Rhizobium favelukesii LPU83_3170 – Putative thiamine biosynthesis protein HI0357 [W6RET3]

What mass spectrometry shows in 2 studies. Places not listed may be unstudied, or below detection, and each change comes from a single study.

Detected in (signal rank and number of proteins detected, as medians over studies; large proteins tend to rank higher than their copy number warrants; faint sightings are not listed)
  cultured cells | rank 110 of 3300 (1 study)

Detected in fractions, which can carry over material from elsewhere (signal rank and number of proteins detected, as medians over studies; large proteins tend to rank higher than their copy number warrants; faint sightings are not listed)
  cultured cells, culture medium | rank 28 of 1000 (1 study)
  cultured cells, cytosol | rank 450 of 1800 (1 study)